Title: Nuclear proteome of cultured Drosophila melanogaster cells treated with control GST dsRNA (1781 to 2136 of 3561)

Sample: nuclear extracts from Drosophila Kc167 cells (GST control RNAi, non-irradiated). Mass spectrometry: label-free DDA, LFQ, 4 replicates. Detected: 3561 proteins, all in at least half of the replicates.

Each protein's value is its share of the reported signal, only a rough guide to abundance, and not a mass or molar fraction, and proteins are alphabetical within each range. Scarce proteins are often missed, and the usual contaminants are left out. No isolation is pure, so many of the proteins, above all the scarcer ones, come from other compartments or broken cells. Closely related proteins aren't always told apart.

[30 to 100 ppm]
{"Gene": "Abcd1", "Description": "ATP-binding cassette sub-family D member 1"}
{"Gene": "Acat1", "Description": "Acetyl-CoA acetyltransferase 1, isoform A"}
{"Gene": "Alg11", "Description": "ALG11, alpha-1,2-mannosyltransferase, isoform A"}
{"Gene": "Alg2", "Description": "ALG2, alpha-1,3/1,6-mannosyltransferase"}
{"Gene": "Alg3", "Description": "Dolichyl-P-Man:Man5GlcNAc2-PP-dolichol alpha-1,3-mannosyltransferase Alg3"}
{"Gene": "Alh", "Description": "Alhambra"}
{"Gene": "anon-21Ca", "Description": "RE22315p"}
{"Gene": "AnxB9", "Description": "Annexin B9"}
{"Gene": "Ar3", "Description": "BcDNA.GH10614"}
{"Gene": "ArgRS", "Description": "Probable arginine--tRNA ligase, cytoplasmic"}
{"Gene": "atms", "Description": "Antimeros, isoform A"}
{"Gene": "aurA", "Description": "Aurora A"}
{"Gene": "awd", "Description": "Nucleoside diphosphate kinase"}
{"Gene": "babos", "Description": "Babos, isoform A"}
{"Gene": "BCAS2", "Description": "Pre-mRNA-splicing factor SPF27"}
{"Gene": "BcDNA:RE11532", "Description": "RE11532p"}
{"Gene": "BEST:LD29996", "Description": "GH21273p"}
{"Gene": "beta4GalT7", "Description": "Beta-1,4-galactosyltransferase 7"}
{"Gene": "Boh2", "Description": "Buddy of Hmr 2, isoform A"}
{"Gene": "Boot", "Description": "Bootlegger"}
{"Gene": "Brms1", "Description": "BRMS1 transcriptional repressor"}
{"Gene": "BubR1", "Description": "Bub1-related kinase"}
{"Gene": "BuGZ", "Description": "Bub3 interacting GLEBS and zinc finger domain protein, isoform A"}
{"Gene": "c11.1", "Description": "C11.1, isoform A"}
{"Gene": "c12.1", "Description": "Protein CWC15 homolog"}
{"Gene": "C1GalTA", "Description": "Glycoprotein-N-acetylgalactosamine 3-beta-galactosyltransferase 1"}
{"Gene": "CalpA", "Description": "Calpain-A"}
{"Gene": "Cand1", "Description": "Cullin-associated NEDD8-dissociated protein 1"}
{"Gene": "capt", "Description": "Adenylyl cyclase-associated protein"}
{"Gene": "Cdc27", "Description": "Cell division cycle 27, isoform A"}
{"Gene": "Cdep", "Description": "Chondrocyte-derived ezrin-like domain containing protein, isoform E"}
{"Gene": "Cdk5", "Description": "Cyclin-dependent kinase 5 homolog"}
{"Gene": "Ced-12", "Description": "Ced-12"}
{"Gene": "Cftr", "Description": "CF transmembrane conductance regulator, isoform A"}
{"Gene": "CG10628", "Description": "GTP-binding protein 10 homolog"}
{"Gene": "CG1598", "Description": "ATPase ASNA1 homolog"}
{"Gene": "CG17014", "Description": "LD01461p"}
{"Gene": "CG3224", "Description": "Zinc finger protein 593 homolog"}
{"Gene": "CG32500", "Description": "NFU1 iron-sulfur cluster scaffold homolog, mitochondrial"}
{"Gene": "CG5181", "Description": "SOSS complex subunit B homolog"}
{"Gene": "CG5253", "Description": "LD12377p"}
{"Gene": "CG5356", "Description": "U6 snRNA-associated Sm-like protein LSm4"}
{"Gene": "CG5995", "Description": "LD37276p"}
{"Gene": "CG6693", "Description": "J domain-containing protein CG6693"}
{"Gene": "CG8635", "Description": "Zinc finger CCCH domain-containing protein 15 homolog"}
{"Gene": "CG9216", "Description": "GH03748p2"}
{"Gene": "CG9288", "Description": "COX assembly mitochondrial protein"}
{"Gene": "Chd1", "Description": "Chromodomain-helicase-DNA-binding protein 1"}
{"Gene": "CHES-1-like", "Description": "Checkpoint suppressor 1-like, isoform A"}
{"Gene": "CHKov1", "Description": "CHK domain ov1"}
{"Gene": "CIAPIN1", "Description": "Anamorsin homolog"}
{"Gene": "Clbn", "Description": "Ribosome quality control complex subunit NEMF homolog"}
{"Gene": "cmet", "Description": "CENP-meta, isoform E"}
{"Gene": "Coa7", "Description": "Cytochrome c oxidase assembly factor 7 homolog"}
{"Gene": "Cortactin", "Description": "Cortactin, isoform A"}
{"Gene": "CRIF", "Description": "CR6-interacting factor"}
{"Gene": "crn", "Description": "Protein crooked neck"}
{"Gene": "Cs1", "Description": "Probable citrate synthase, mitochondrial"}
{"Gene": "Cse1", "Description": "Exportin-2"}
{"Gene": "CT19169", "Description": "GH09241p"}
{"Gene": "Ctf4", "Description": "Chromosome transmission fidelity 4"}
{"Gene": "cup", "Description": "Protein cup"}
{"Gene": "CycA", "Description": "G2/mitotic-specific cyclin-A"}
{"Gene": "CycH", "Description": "Cyclin H"}
{"Gene": "Cyfip", "Description": "Cytoplasmic FMR1-interacting protein"}
{"Gene": "Cypl", "Description": "Peptidyl-prolyl cis-trans isomerase"}
{"Gene": "D19A", "Description": "D19A"}
{"Gene": "D19B", "Description": "D19B"}
{"Gene": "Dap160", "Description": "Dynamin associated protein 160, isoform H"}
{"Gene": "Dim1", "Description": "Thioredoxin-like protein"}
{"Gene": "Dmel\\CG10555", "Description": "Uncharacterized protein, isoform A"}
{"Gene": "Dmel\\CG1092", "Description": "RE36666p"}
{"Gene": "Dmel\\CG11123", "Description": "RH42110p"}
{"Gene": "Dmel\\CG1142", "Description": "RE53401p"}
{"Gene": "Dmel\\CG11790", "Description": "GH08893p"}
{"Gene": "Dmel\\CG12112", "Description": "RE16061p1"}
{"Gene": "Dmel\\CG12253", "Description": "LD32974p"}
{"Gene": "Dmel\\CG12321", "Description": "Proteasome assembly chaperone 2"}
{"Gene": "Dmel\\CG12877", "Description": "FI18136p1"}
{"Gene": "Dmel\\CG13014", "Description": "RE09848p"}
{"Gene": "Dmel\\CG13126", "Description": "RE01590p"}
{"Gene": "Dmel\\CG13151", "Description": "PiggyBac transposable element-derived protein domain-containing protein"}
{"Gene": "Dmel\\CG1407", "Description": "Palmitoyltransferase"}
{"Gene": "Dmel\\CG14434", "Description": "CG14434-PA"}
{"Gene": "Dmel\\CG14657", "Description": "LD28447p"}
{"Gene": "Dmel\\CG14932", "Description": "Uncharacterized protein, isoform C"}
{"Gene": "Dmel\\CG15107", "Description": "Regulatory protein zeste"}
{"Gene": "Dmel\\CG15211", "Description": "RE01453p"}
{"Gene": "Dmel\\CG15439", "Description": "LD43150p"}
{"Gene": "Dmel\\CG1572", "Description": "LD04844p"}
{"Gene": "Dmel\\CG15877", "Description": "IP09724p"}
{"Gene": "Dmel\\CG15879", "Description": "AB hydrolase-1 domain-containing protein"}
{"Gene": "Dmel\\CG16812", "Description": "LD36945p"}
{"Gene": "Dmel\\CG16957", "Description": "IP06960p"}
{"Gene": "Dmel\\CG16986", "Description": "GEO12033p1"}
{"Gene": "Dmel\\CG17266", "Description": "Peptidyl-prolyl cis-trans isomerase"}
{"Gene": "Dmel\\CG1824", "Description": "Mitochondrial potassium channel ATP-binding subunit"}
{"Gene": "Dmel\\CG1888", "Description": "RE61424p"}
{"Gene": "Dmel\\CG2186", "Description": "Uncharacterized protein, isoform A"}
{"Gene": "Dmel\\CG2889", "Description": "AT09679p"}
{"Gene": "Dmel\\CG3008", "Description": "Serine/threonine-protein kinase RIO3"}
{"Gene": "Dmel\\CG3065", "Description": "Uncharacterized protein, isoform C"}
{"Gene": "Dmel\\CG32176", "Description": "Uncharacterized protein"}
{"Gene": "Dmel\\CG3511", "Description": "peptidylprolyl isomerase"}
{"Gene": "Dmel\\CG3662", "Description": "Integral membrane protein 2"}
{"Gene": "Dmel\\CG3735", "Description": "Uncharacterized protein, isoform A"}
{"Gene": "Dmel\\CG3847", "Description": "LD24968p"}
{"Gene": "Dmel\\CG3862", "Description": "RCC1-like domain-containing protein"}
{"Gene": "Dmel\\CG3909", "Description": "WD_REPEATS_REGION domain-containing protein"}
{"Gene": "Dmel\\CG3995", "Description": "BED-type domain-containing protein"}
{"Gene": "Dmel\\CG42376", "Description": "GH09380p1"}
{"Gene": "Dmel\\CG42588", "Description": "Uncharacterized protein, isoform B"}
{"Gene": "Dmel\\CG4612", "Description": "LD36772p"}
{"Gene": "Dmel\\CG5554", "Description": "Thioredoxin-related transmembrane protein 1"}
{"Gene": "Dmel\\CG5726", "Description": "RE28271p"}
{"Gene": "Dmel\\CG5913", "Description": "Protein FAM98B"}
{"Gene": "Dmel\\CG6028", "Description": "GH23390p"}
{"Gene": "Dmel\\CG6310", "Description": "AT03632p"}
{"Gene": "Dmel\\CG7133", "Description": "DnaJ homolog subfamily B member 9"}
{"Gene": "Dmel\\CG7379", "Description": "Inhibitor of growth protein"}
{"Gene": "Dmel\\CG7971", "Description": "Serine-arginine repetitive matrix 2/3/4, isoform A"}
{"Gene": "Dmel\\CG9527", "Description": "Acyl-coenzyme A oxidase"}
{"Gene": "Dmel\\CG9667", "Description": "RE31520p"}
{"Gene": "Dmel\\CG9911", "Description": "Endoplasmic reticulum protein 44, isoform C"}
{"Gene": "Dp", "Description": "Transcription factor Dp"}
{"Gene": "DppIII", "Description": "Dipeptidyl peptidase 3"}
{"Gene": "dsh", "Description": "Segment polarity protein dishevelled"}
{"Gene": "Dsp1", "Description": "High mobility group protein DSP1"}
{"Gene": "dUTPase", "Description": "Deoxyuridine 5'-triphosphate nucleotidohydrolase"}
{"Gene": "e(y)2", "Description": "Enhancer of yellow 2 transcription factor"}
{"Gene": "ear", "Description": "ENL/AF9-related, isoform A"}
{"Gene": "eIF2Bgamma", "Description": "Eukaryotic translation initiation factor 2B subunit gamma"}
{"Gene": "eIF2D", "Description": "Eukaryotic translation initiation factor 2D"}
{"Gene": "eIF3j", "Description": "Eukaryotic translation initiation factor 3 subunit J"}
{"Gene": "EloA", "Description": "Transcription elongation factor B polypeptide 3"}
{"Gene": "EloC", "Description": "Elongin C, isoform A"}
{"Gene": "Elp3", "Description": "Elongator complex protein 3"}
{"Gene": "EMC3", "Description": "ER membrane protein complex subunit 3"}
{"Gene": "Epg5", "Description": "Ectopic P granules protein 5 homolog"}
{"Gene": "eRF3", "Description": "Eukaryotic translation release factor 3, isoform C"}
{"Gene": "Ets97D", "Description": "DNA-binding protein Ets97D"}
{"Gene": "FBXL8", "Description": "FI05230p"}
{"Gene": "Fdh", "Description": "Alcohol dehydrogenase class-3"}
{"Gene": "Fen1", "Description": "Flap endonuclease 1"}
{"Gene": "Fer1HCH", "Description": "Ferritin heavy chain"}
{"Gene": "Fkbp59", "Description": "FK506-binding protein 59"}
{"Gene": "Fpps", "Description": "Farnesyl pyrophosphate synthase"}
{"Gene": "frc", "Description": "UDP-sugar transporter UST74c"}
{"Gene": "FucTB", "Description": "Alpha-(1,3)-fucosyltransferase B"}
{"Gene": "Gasz", "Description": "GH09064p"}
{"Gene": "Gfat2", "Description": "glutamine--fructose-6-phosphate transaminase (isomerizing)"}
{"Gene": "Gmppb", "Description": "Mannose-1-phosphate guanylyltransferase catalytic subunit beta"}
{"Gene": "Gss2", "Description": "Glutathione synthetase"}
{"Gene": "GstE12", "Description": "Glutathione S transferase E12, isoform A"}
{"Gene": "GstT1", "Description": "Glutathione S transferase T1"}
{"Gene": "GstT2", "Description": "Glutathione S transferase T2"}
{"Gene": "Gtf3c3", "Description": "LD44919p"}
{"Gene": "Gyf", "Description": "GIGYF family protein Gyf"}
{"Gene": "Hat1", "Description": "Histone acetyltransferase type B catalytic subunit"}
{"Gene": "Hem", "Description": "Membrane-associated protein Hem"}
{"Gene": "Hex-A", "Description": "Phosphotransferase"}
{"Gene": "Hexo2", "Description": "Beta-hexosaminidase"}
{"Gene": "Hmgs", "Description": "3-hydroxy-3-methylglutaryl coenzyme A synthase"}
{"Gene": "HP5", "Description": "Heterochromatin protein 5, isoform B"}
{"Gene": "Hsp68", "Description": "Heat shock protein 68"}
{"Gene": "hyx", "Description": "Hyrax"}
{"Gene": "Idh", "Description": "Isocitrate dehydrogenase"}
{"Gene": "ImpL2", "Description": "Neural/ectodermal development factor IMP-L2"}
{"Gene": "IntS15", "Description": "Integrator complex subunit 15"}
{"Gene": "IntS4", "Description": "Integrator complex subunit 4"}
{"Gene": "Irbp18", "Description": "GEO08928p1"}
{"Gene": "Itpr", "Description": "Inositol 1,4,5,-tris-phosphate receptor, isoform C"}
{"Gene": "Jarid2", "Description": "Jumonji, AT rich interactive domain protein 2"}
{"Gene": "jim", "Description": "Jim, isoform E"}
{"Gene": "Kap-alpha1", "Description": "Importin subunit alpha"}
{"Gene": "kay", "Description": "Transcription factor kayak, isoforms D/sro"}
{"Gene": "Kdsr", "Description": "3-dehydrosphinganine reductase"}
{"Gene": "ken", "Description": "Transcription factor Ken"}
{"Gene": "Klc", "Description": "Kinesin light chain"}
{"Gene": "Klp67A", "Description": "Kinesin-like protein at 67A, isoform A"}
{"Gene": "l(2)09851", "Description": "Lethal (2) 09851, isoform A"}
{"Gene": "L2HGDH", "Description": "L-2-hydroxyglutarate dehydrogenase, mitochondrial"}
{"Gene": "Lamtor1", "Description": "Ragulator complex protein LAMTOR1"}
{"Gene": "LanB2", "Description": "Laminin subunit gamma-1"}
{"Gene": "LD24471", "Description": "LD24471p"}
{"Gene": "lds", "Description": "Transcription termination factor 2"}
{"Gene": "Lhr", "Description": "LD09786p"}
{"Gene": "loj", "Description": "LD30746p"}
{"Gene": "Lrpprc2", "Description": "EG:BACN32G11.3 protein"}
{"Gene": "LSm1", "Description": "U6 snRNA-associated Sm-like protein LSm1"}
{"Gene": "LSm3", "Description": "U6 snRNA-associated Sm-like protein LSm3"}
{"Gene": "MAPk-Ak2", "Description": "MAP kinase-activated protein kinase 2"}
{"Gene": "Marf", "Description": "Transmembrane GTPase Marf"}
{"Gene": "Mat1", "Description": "CDK-activating kinase assembly factor MAT1"}
{"Gene": "MBD-like", "Description": "Methyl-CpG binding domain protein-like, isoform B"}
{"Gene": "MCU", "Description": "Calcium uniporter protein, mitochondrial"}
{"Gene": "MED1", "Description": "Mediator of RNA polymerase II transcription subunit 1"}
{"Gene": "MED19", "Description": "Mediator of RNA polymerase II transcription subunit 19"}
{"Gene": "MED25", "Description": "Mediator of RNA polymerase II transcription subunit 25"}
{"Gene": "Meics", "Description": "Meiotic central spindle, isoform B"}
{"Gene": "meso18E", "Description": "LD26007p"}
{"Gene": "MESR4", "Description": "Misexpression suppressor of ras 4, isoform D"}
{"Gene": "Mfe2", "Description": "Peroxisomal multifunctional enzyme type 2"}
{"Gene": "mh", "Description": "Maternal haploid"}
{"Gene": "MME1", "Description": "Mitochondrial magnesium exporter 1"}
{"Gene": "mRpL1", "Description": "Large ribosomal subunit protein uL1m"}
{"Gene": "mRpL11", "Description": "Large ribosomal subunit protein uL11m"}
{"Gene": "mRpL13", "Description": "Large ribosomal subunit protein uL13m"}
{"Gene": "mRpL19", "Description": "Large ribosomal subunit protein bL19m"}
{"Gene": "mRpL21", "Description": "Mitochondrial ribosomal protein L21, isoform A"}
{"Gene": "mRpL38", "Description": "Mitochondrial ribosomal protein L38"}
{"Gene": "mRpL43", "Description": "Mitochondrial ribosomal protein L43"}
{"Gene": "mRpL47", "Description": "Large ribosomal subunit protein uL29m"}
{"Gene": "mRpL48", "Description": "Mitochondrial ribosomal protein L48, isoform A"}
{"Gene": "mRpL50", "Description": "Large ribosomal subunit protein mL50"}
{"Gene": "mRpL51", "Description": "Large ribosomal subunit protein mL51"}
{"Gene": "mRpL55", "Description": "Large ribosomal subunit protein mL55"}
{"Gene": "mRpS18B", "Description": "Small ribosomal subunit protein mS40"}
{"Gene": "mRpS28", "Description": "FI07234p"}
{"Gene": "mRpS35", "Description": "LD06441p"}
{"Gene": "mRpS5", "Description": "Mitochondrial ribosomal protein S5, isoform A"}
{"Gene": "msb1l", "Description": "LD32040p"}
{"Gene": "MTPAP", "Description": "Poly(A) RNA polymerase, mitochondrial"}
{"Gene": "mts", "Description": "Serine/threonine-protein phosphatase PP2A"}
{"Gene": "mtTFB1", "Description": "Dimethyladenosine transferase 1, mitochondrial"}
{"Gene": "mute", "Description": "Muscle wasted, isoform C"}
{"Gene": "nAChRbeta3", "Description": "Nicotinic acetylcholine receptor beta 3 (Dbeta3) subunit"}
{"Gene": "nclb", "Description": "Periodic tryptophan protein 1 homolog"}
{"Gene": "ND-AGGG", "Description": "GEO11417p1"}
{"Gene": "ND-B12", "Description": "NADH dehydrogenase (Ubiquinone) B12 subunit, isoform A"}
{"Gene": "ND-B18", "Description": "NADH dehydrogenase [ubiquinone] 1 beta subcomplex subunit 7"}
{"Gene": "ND-MWFE", "Description": "NADH dehydrogenase [ubiquinone] 1 alpha subcomplex subunit 1"}
{"Gene": "Nemp", "Description": "Nuclear envelope integral membrane protein"}
{"Gene": "Nmdmc", "Description": "NAD-dependent methylenetetrahydrofolate dehydrogenase, isoform C"}
{"Gene": "Nmt", "Description": "Glycylpeptide N-tetradecanoyltransferase"}
{"Gene": "Ns3", "Description": "Large subunit GTPase 1 homolog"}
{"Gene": "NSD", "Description": "Nuclear receptor binding SET domain protein"}
{"Gene": "Nubp1", "Description": "Cytosolic Fe-S cluster assembly factor Nubp1 homolog"}
{"Gene": "Oadh", "Description": "Probable 2-oxoadipate dehydrogenase complex component E1 homolog"}
{"Gene": "obe", "Description": "Obelus"}
{"Gene": "Orc4", "Description": "Origin recognition complex subunit 4"}
{"Gene": "Orc6", "Description": "Origin recognition complex subunit 6"}
{"Gene": "Orct", "Description": "Organic cation transporter protein"}
{"Gene": "P5cr-2", "Description": "Pyrroline-5-carboxylate reductase"}
{"Gene": "Patronin", "Description": "Patronin"}
{"Gene": "Pfk", "Description": "ATP-dependent 6-phosphofructokinase"}
{"Gene": "PGAP3", "Description": "Post-GPI attachment to proteins factor 3"}
{"Gene": "ph-p", "Description": "Polyhomeotic-proximal chromatin protein"}
{"Gene": "PH4alphaEFB", "Description": "Prolyl 4-hydroxylase alpha-related protein PH4[alpha]EFB"}
{"Gene": "Phf7", "Description": "LD43541p"}
{"Gene": "pho", "Description": "Polycomb protein PHO"}
{"Gene": "Pi3K21B", "Description": "Pi3K21B, isoform B"}
{"Gene": "PIG-U", "Description": "LD37974p"}
{"Gene": "Pld3", "Description": "GM01519p"}
{"Gene": "PlexA", "Description": "Plexin A, isoform A"}
{"Gene": "pod1", "Description": "Coronin"}
{"Gene": "Polr2D", "Description": "DNA-directed RNA polymerase II subunit Rpb4"}
{"Gene": "Polr2J", "Description": "DNA-directed RNA polymerase II subunit RPB11"}
{"Gene": "Polr3B", "Description": "DNA-directed RNA polymerase III subunit RPC2"}
{"Gene": "PpV", "Description": "Serine/threonine-protein phosphatase 6 catalytic subunit"}
{"Gene": "Prosalpha5", "Description": "Proteasome subunit alpha type-5"}
{"Gene": "Prosalpha6", "Description": "Proteasome subunit alpha type-1"}
{"Gene": "Prosalpha7", "Description": "Proteasome subunit alpha type-3"}
{"Gene": "Prosbeta3", "Description": "Proteasome subunit beta type-3"}
{"Gene": "Prp16", "Description": "RNA helicase"}
{"Gene": "Prx5", "Description": "Peroxiredoxin"}
{"Gene": "PSMG1", "Description": "Proteasome assembly chaperone 1"}
{"Gene": "Pss", "Description": "Phosphatidylserine synthase"}
{"Gene": "Rab14", "Description": "Ras-related protein Rab-14"}
{"Gene": "Rab8", "Description": "LD44762p"}
{"Gene": "Rabex-5", "Description": "Rabaptin-5-associated exchange factor for Rab5"}
{"Gene": "RagC-D", "Description": "GH16429p"}
{"Gene": "Rbf2", "Description": "RE32990p"}
{"Gene": "Rcd-1", "Description": "CCR4-NOT transcription complex subunit 9"}
{"Gene": "Rheb", "Description": "GTP-binding protein Rheb homolog"}
{"Gene": "rho-7", "Description": "Presenilins-associated rhomboid-like protein, mitochondrial"}
{"Gene": "RhoGAP15B", "Description": "Rho GTPase activating protein at 15B, isoform B"}
{"Gene": "RhoGAP19D", "Description": "Rho GTPase activating protein at 19D, isoform C"}
{"Gene": "Rint1", "Description": "RINT1-like protein"}
{"Gene": "RnrS", "Description": "Ribonucleoside-diphosphate reductase subunit M2"}
{"Gene": "robl", "Description": "Dynein light chain roadblock"}
{"Gene": "rod", "Description": "Rough deal"}
{"Gene": "Rpn11", "Description": "26S proteasome non-ATPase regulatory subunit 14"}
{"Gene": "Rpn3", "Description": "Probable 26S proteasome non-ATPase regulatory subunit 3"}
{"Gene": "Rpn6", "Description": "26S proteasome non-ATPase regulatory subunit 11"}
{"Gene": "Rpn9", "Description": "26S proteasome regulatory complex subunit p39A"}
{"Gene": "Rpt5", "Description": "26S proteasome regulatory complex subunit p50"}
{"Gene": "Rrp40", "Description": "Exosome complex component RRP40"}
{"Gene": "Rrp45", "Description": "Exosome complex component RRP45"}
{"Gene": "Rrp6", "Description": "Exosome complex component 10 homolog"}
{"Gene": "Rsf1", "Description": "RNA-binding protein Rsf1"}
{"Gene": "S6k", "Description": "Ribosomal protein S6 kinase"}
{"Gene": "Sams", "Description": "S-adenosylmethionine synthase"}
{"Gene": "Sas-6", "Description": "Spindle assembly abnormal protein 6 homolog"}
{"Gene": "sax", "Description": "Receptor protein serine/threonine kinase"}
{"Gene": "SC35", "Description": "LD32469p"}
{"Gene": "SCaMC", "Description": "Short Calcium-binding mitochondrial carrier, isoform D"}
{"Gene": "Scamp", "Description": "Secretory carrier-associated membrane protein"}
{"Gene": "Sce", "Description": "E3 ubiquitin-protein ligase RING1"}
{"Gene": "Scm", "Description": "Polycomb protein Scm"}
{"Gene": "Sec20", "Description": "IP18173p"}
{"Gene": "Sec31", "Description": "Secretory 31, isoform A"}
{"Gene": "Shawn", "Description": "Solute carrier family 25 protein Shawn"}
{"Gene": "shtd", "Description": "Shattered"}
{"Gene": "sip3", "Description": "E3 ubiquitin-protein ligase HRD1"}
{"Gene": "Sms", "Description": "RE15265p"}
{"Gene": "Smyd4-4", "Description": "Protein-lysine N-methyltransferase SMYD4"}
{"Gene": "Snap24", "Description": "Synaptosomal-associated protein"}
{"Gene": "snRNP-U1-70K", "Description": "U1 small nuclear ribonucleoprotein 70 kDa"}
{"Gene": "snRNP-U1-C", "Description": "U1 small nuclear ribonucleoprotein C"}
{"Gene": "Snx1", "Description": "FI18122p1"}
{"Gene": "Sod2", "Description": "Superoxide dismutase [Mn], mitochondrial"}
{"Gene": "sov", "Description": "Small ovary, isoform A"}
{"Gene": "Spase12", "Description": "Signal peptidase complex subunit 1"}
{"Gene": "spt4", "Description": "Transcription elongation factor SPT4"}
{"Gene": "Src42A", "Description": "Tyrosine-protein kinase Src42A"}
{"Gene": "Srp68", "Description": "Signal recognition particle subunit SRP68"}
{"Gene": "Sry-beta", "Description": "Serendipity locus protein beta"}
{"Gene": "Ssb-c31a", "Description": "RNA polymerase II transcriptional coactivator"}
{"Gene": "ssp", "Description": "LD31163p"}
{"Gene": "Stat92E", "Description": "Signal transducer and transcription activator"}
{"Gene": "Svil", "Description": "Supervillin, isoform K"}
{"Gene": "sw", "Description": "Cytoplasmic dynein 1 intermediate chain"}
{"Gene": "Sxl", "Description": "Sex lethal, isoform Y"}
{"Gene": "TAF1B", "Description": "TATA box-binding protein-associated factor RNA polymerase I subunit B"}
{"Gene": "TAF1C-like", "Description": "LD41005p"}
{"Gene": "Tango9", "Description": "LP09696p"}
{"Gene": "Ten-m", "Description": "Teneurin-m"}
{"Gene": "tex", "Description": "FI07663p"}
{"Gene": "Tim14", "Description": "Mitochondrial import inner membrane translocase subunit TIM14"}
{"Gene": "Tmem131", "Description": "Transmembrane protein 131 homolog"}
{"Gene": "TORIP", "Description": "LD31235p"}
{"Gene": "Tpi", "Description": "Triosephosphate isomerase"}
{"Gene": "Trxr1", "Description": "Thioredoxin reductase 1, mitochondrial"}
{"Gene": "tyf", "Description": "Twenty-four, isoform B"}
{"Gene": "Uba5", "Description": "Ubiquitin-like modifier-activating enzyme 5"}
{"Gene": "Ubc7", "Description": "Ubiquitin-conjugating enzyme E2 G2"}
{"Gene": "Ubr1", "Description": "E3 ubiquitin-protein ligase UBR1"}
{"Gene": "Uev1A", "Description": "GEO06356p1"}
{"Gene": "Ugt49B1", "Description": "UDP-glucuronosyltransferase"}
{"Gene": "Unc-115a", "Description": "Uncoordinated 115a, isoform E"}
{"Gene": "unk", "Description": "RING finger protein unkempt"}
{"Gene": "Usp10", "Description": "ubiquitinyl hydrolase 1"}
{"Gene": "Usp30", "Description": "Ubiquitin carboxyl-terminal hydrolase 30 homolog"}
{"Gene": "Usp5", "Description": "Ubiquitin carboxyl-terminal hydrolase"}
{"Gene": "Vps24", "Description": "GH14561p"}
{"Gene": "Wdfy2", "Description": "LD41958p"}
{"Gene": "Wdr33", "Description": "LD24014p"}
{"Gene": "Wdr59", "Description": "GATOR2 complex protein Wdr59"}
{"Gene": "wls", "Description": "Protein wntless"}
{"Gene": "x16", "Description": "Serine/arginine-rich splicing factor x16"}
{"Gene": "Xe7", "Description": "Xe7, isoform A"}
{"Gene": "Yif1", "Description": "Protein YIF1"}
{"Gene": "Ykt6", "Description": "LD34211p"}
{"Gene": "ytr", "Description": "U4/U6.U5 small nuclear ribonucleoprotein 27 kDa protein"}
{"Gene": "ZnT63C", "Description": "LD22804p"}